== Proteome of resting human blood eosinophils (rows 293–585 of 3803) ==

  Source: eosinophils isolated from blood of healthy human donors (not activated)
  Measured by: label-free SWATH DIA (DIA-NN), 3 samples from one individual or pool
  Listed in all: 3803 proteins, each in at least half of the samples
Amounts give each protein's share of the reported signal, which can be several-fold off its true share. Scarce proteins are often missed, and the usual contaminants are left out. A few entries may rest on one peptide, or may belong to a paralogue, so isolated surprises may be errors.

PAK2: 0.028%; SRP14: 0.028%; STXBP2: 0.028%; HDGF: 0.028%; SNRPD3: 0.028%; PEBP1: 0.028%; CD9: 0.027%; CLIC6/CLIC5: 0.027%; CHN1: 0.027%; HINT1: 0.027%; UNC13D: 0.027%.
HSP90B1: 0.027%; VCP: 0.026%; WIPF1: 0.026%; LPCAT2: 0.026%; PSMA7: 0.026%; RALA/RALB: 0.026%; GLO1: 0.026%; ACLY: 0.026%; ARHGAP1: 0.026%; GLRX: 0.026%; NONO: 0.025%.
CSK: 0.025%; TRAP1: 0.025%; PPP2R1A: 0.025%; ALDH3B1: 0.025%; SORD: 0.025%; ORM1: 0.025%; GRB2: 0.025%; KPNB1: 0.025%; SLC2A3/SLC2A14: 0.025%; YWHAE: 0.025%; ZYX: 0.025%.
NAPA: 0.025%; MAPK3/MAPK1/FLT4: 0.025%; MYO1F: 0.024%; STMN2: 0.024%; CDA: 0.024%; LAMTOR3: 0.024%; LMAN2: 0.024%; SRSF1: 0.024%; APMAP: 0.024%; PPP1CC/PPP1CA/PPP1CB: 0.024%; IGHG3: 0.024%.
DIAPH1: 0.024%; RHOA: 0.024%; NCL: 0.024%; CCDC168: 0.024%; PSMA4: 0.024%; CD47: 0.023%; HPRT1: 0.023%; SRI: 0.023%; GPX1: 0.023%; MAPRE1: 0.023%; TSN: 0.023%.
YWHAH: 0.023%; CAPN1: 0.023%; TPM2/TPM4: 0.023%; PSMB1: 0.023%; PDIA6: 0.023%; STXBP5: 0.022%; ANXA2: 0.022%; ARL6IP5: 0.022%; RPIA: 0.022%; ATP2A3: 0.022%; TKTL2: 0.022%.
PSMA6: 0.022%; NHERF1: 0.022%; CTSZ: 0.022%; HSPD1: 0.022%; TOR1AIP1: 0.022%; FMNL1: 0.022%; APEX1: 0.022%; APEH: 0.021%; IL16: 0.021%; CEACAM6: 0.021%; GUSB: 0.021%.
PLD3: 0.021%; FKBP2: 0.021%; XRCC5: 0.021%; NPM1: 0.021%; H1-0: 0.021%; HEXA: 0.021%; AMPD3: 0.021%; KHDRBS1: 0.02%; FEN1: 0.02%; DDX3X/DDX5/DDX17: 0.02%; XRCC6: 0.02%.
HNRNPL: 0.02%; PLIN3: 0.02%; PRKCSH: 0.02%; NAGK: 0.02%; STIP1: 0.02%; LTC4S: 0.02%; DDX5/DDX17: 0.02%; MAPK1: 0.02%; ATP6V1B2: 0.02%; IGLC7: 0.02%, found in 2 of 3; DDT: 0.019%.
MAPK14: 0.019%; RPLP1: 0.019%; TSPO: 0.019%; VPS35: 0.019%; TBCA: 0.019%; IMPA1: 0.019%; RTN4: 0.019%; STK4/STK3: 0.019%; TMOD3: 0.019%; GANAB: 0.019%; NOX1: 0.019%.
ATP5F1C: 0.019%; OSTF1: 0.019%; LBR: 0.019%; HLA-A: 0.018%; APOD: 0.018%; SARNP: 0.018%; VWA8: 0.018%, found in 2 of 3; GRK2: 0.018%; RBBP4/RBBP7: 0.018%; MBOAT7: 0.018%; PTGES3: 0.018%.
U2AF2: 0.018%; PLEK: 0.018%; CSTB: 0.018%; DDX17: 0.018%; SFPQ: 0.018%; ACAA1: 0.018%; PTMA: 0.018%; SNRPD2: 0.018%; RPL22: 0.018%; CORO7: 0.018%; HK2/HK3: 0.018%.
CA2: 0.018%; SPTAN1: 0.018%; SRGN: 0.017%; FABP5: 0.017%; PAFAH1B2: 0.017%; DHRS7: 0.017%; ANP32E: 0.017%; PLD4: 0.017%; LGALS1: 0.017%; CTSC: 0.017%; GNB2: 0.017%.
LYN/HCK: 0.017%; IDH1/IDH2: 0.017%; ARF1: 0.017%; ARHGEF1: 0.017%; RPS25: 0.017%; NADK: 0.017%; RAB3C: 0.017%; RPL27A: 0.017%; RALY: 0.017%; CDC37: 0.017%; CASP3: 0.017%.
PRKCH/PRKCE: 0.017%; FLNC: 0.017%; AKR1A1: 0.016%; VPS4B: 0.016%; LRRFIP1: 0.016%; DEK: 0.016%; ABHD14B: 0.016%; TES: 0.016%; FTH1: 0.016%; PCMT1: 0.016%; BCAP31: 0.016%.
RAB37: 0.016%; DBI: 0.016%; PSMB2: 0.016%; ANXA7: 0.016%; PDCD6IP: 0.016%; FUBP1: 0.016%; SRP9: 0.016%; ATP6V1B1/ATP6V1B2: 0.016%; VAPA: 0.016%; RAB27B/RAB27A: 0.016%; BIN2: 0.016%.
GNAI3: 0.016%; EIF4H: 0.016%; SIRPB1/SIRPA: 0.016%; ATP2A2/ATP2A3: 0.016%; USP14: 0.016%; LYPLA1: 0.016%; ATP6V1E1: 0.016%; WAS: 0.016%; TUBA4B: 0.016%; FLNB/FLNA/FLNC: 0.016%; PPP2CB/PPP2CA: 0.016%.
TXNDC17: 0.016%; TPM4: 0.015%; ARHGEF6: 0.015%; RPL19: 0.015%; PIP4K2A: 0.015%; CLTA: 0.015%; PSMA5: 0.015%; RAB18: 0.015%; CCT4: 0.015%; ILK: 0.015%; SNU13: 0.015%.
PAFAH1B1: 0.015%; EWSR1: 0.015%; LSM3: 0.015%; DNASE2: 0.015%; SPTBN1: 0.015%; PPP1CA: 0.015%; CDK1/CDK2/CDK9/…: 0.015%; NME2: 0.015%; SH3KBP1: 0.015%; SAR1A/SAR1B: 0.015%; APOC3: 0.015%.
HNRNPR/SYNCRIP: 0.015%; IGKV3-7/IGKV3D-7/IGKV3-15: 0.015%; PSMA3: 0.015%; ILF3: 0.015%; UGP2: 0.015%; LMNB2: 0.015%; SUN2: 0.015%; FDPS: 0.014%; ILF2: 0.014%; RCSD1: 0.014%; EIF4A3/EIF4A1/EIF4A2: 0.014%.
COX4I1: 0.014%; SEPTIN9: 0.014%; PCBP2: 0.014%; RALB: 0.014%; SEC22B: 0.014%; UBE2D1/UBE2D3/UBE2D2/…: 0.014%; IMPDH2: 0.014%; WARS1: 0.014%; UBE2D3/UBE2D2: 0.014%; GBE1: 0.014%; RPS21: 0.014%.
SRSF7: 0.014%; FUS: 0.014%; SKAP2: 0.014%; CCT3: 0.014%; BLVRA: 0.014%; PSMA1: 0.014%; PSMB4: 0.014%; FRK: 0.014%; PRPS2/PRPS1: 0.014%; USP36: 0.014%; COX6B1: 0.014%.
HDAC1/HDAC2: 0.014%; ORM2: 0.014%; SELPLG: 0.014%; ASAH1: 0.014%; H1-2: 0.013%, found in 2 of 3; CPNE1: 0.013%; RAB14: 0.013%; RACK1: 0.013%; HNRNPH1: 0.013%; ALYREF: 0.013%; RPN1: 0.013%.
NAPRT: 0.013%; ANPEP: 0.013%; RNPEP: 0.013%; EIF5A: 0.013%; PPP1R12A: 0.013%; SWAP70: 0.013%; AKR1C3/AKR1C1: 0.013%; ENTPD1: 0.013%; RAB6A/RAB6B: 0.013%; LIMS1: 0.013%; CNDP2: 0.013%.
BRI3BP: 0.013%; MAN2B1: 0.013%; NAMPT: 0.013%; RAB1B: 0.013%; APBB1IP: 0.013%; ADGRE5: 0.013%; HSD17B4: 0.013%; SYK: 0.013%; STX7: 0.013%; CORO1C: 0.013%; RBMX: 0.013%.
RCC2: 0.013%; EIF6: 0.013%; GMPPB: 0.013%; HEXB: 0.013%; UBA6: 0.013%; PRTN3: 0.013%; PLP2: 0.013%; HSPE1: 0.013%; THYN1: 0.013%; TCP1: 0.013%; LTA4H: 0.013%.
RPS16: 0.013%; HDHD2: 0.013%; CCT8: 0.013%; PSMB9: 0.013%; CD59: 0.013%; SEPTIN7: 0.013%; CHMP1B: 0.013%.